## Caenorhabditis elegans atp-3 (ATP synthase subunit O, mitochondrial) [P91283]

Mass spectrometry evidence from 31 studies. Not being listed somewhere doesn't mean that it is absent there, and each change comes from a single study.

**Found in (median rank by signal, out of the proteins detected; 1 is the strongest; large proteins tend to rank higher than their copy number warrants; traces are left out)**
  whole body — #150 of 4700 (7 studies, 120 to 1100)
  whole organism — #150 of 4100 (6 studies, 66 to 170)
  dauer larva — #130 of 3100 (1 study)
  intestine — #120 of 2100 (1 study)
  larva — #170 of 3300 (1 study)
  L4 larva — #120 of 1700 (1 study)
  adult worm — #140 of 2100 (1 study)
  whole animal — #230 of 4300 (5 studies, 110 to 560)
  germline — #97 of 720 (1 study)
  gonad — #200 of 2500 (1 study)
  young adult — #250 of 3000 (4 studies, 140 to 340)
  whole worm — #200 of 1400 (1 study)

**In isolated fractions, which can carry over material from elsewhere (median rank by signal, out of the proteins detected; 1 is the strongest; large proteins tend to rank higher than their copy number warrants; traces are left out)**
  whole animal, polysomes — #53 of 2900 (1 study)
  whole-animal lysate, insoluble fraction — #180 of 2700 (1 study)
  whole animal, insoluble fraction — #220 of 3900 (1 study)
  larva, soluble fraction — #120 of 790 (1 study)
  whole-animal lysate, soluble fraction — #470 of 4000 (1 study)

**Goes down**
  single whole adult Caenorhabditis elegans worms; adult day 10 vs adult day 1: 1.5-fold (n=10)
  insoluble protein aggregates from Caenorhabditis elegans; day 6 vs day 0, wild type: 1.8-fold (n=3)
  insoluble fraction of lysate from non-synchronized hsp-17 deletion Caenorhabditis elegans heated at 37 °C; added Sip1 vs no added chaperone: 1.8-fold (n=4)
  whole adult C. elegans worms; day 15 vs day 1 of adulthood, wild type: 1.9-fold (n=4)

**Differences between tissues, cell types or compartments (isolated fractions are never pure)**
  Caenorhabditis elegans; gonad vs intestine, single-worm tissue: 2-fold lower (n=6)
  Caenorhabditis elegans; gonad vs intestine, tissue pooled from five worms: 2.7-fold lower (n=4)
  Caenorhabditis elegans; gonad vs intestine: 2.9-fold lower (n=3)